Title: LOC542166, 4-coumarate--CoA ligase in Zea mays

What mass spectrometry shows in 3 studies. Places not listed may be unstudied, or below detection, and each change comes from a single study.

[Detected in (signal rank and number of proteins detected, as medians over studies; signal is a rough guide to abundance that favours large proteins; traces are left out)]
* root (Zea mays with Herbaspirillum seropedicae)	no. 350 of 1000 (1 study)
* root	no. 390 of 1000 (2 studies, 290 to 480)
* leaf	no. 1000 of 1500 (1 study)

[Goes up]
* low nitrogen (10% N) vs high nitrogen (100% N), in roots of popcorn inbred line P2 (high nitrogen use efficiency) at V6 stage: 2.1× (n=3)

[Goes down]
* PEG osmotic stress vs control in tolerant line, in leaves of popcorn maize seedlings of the osmotic-tolerant inbred line 1824-2: quantified only in Tolerant control (n=3)
* PEG osmotic stress vs control in sensitive line, in leaves of popcorn maize seedlings of the osmotic-sensitive inbred line 1877-3: 9.2× (n=3)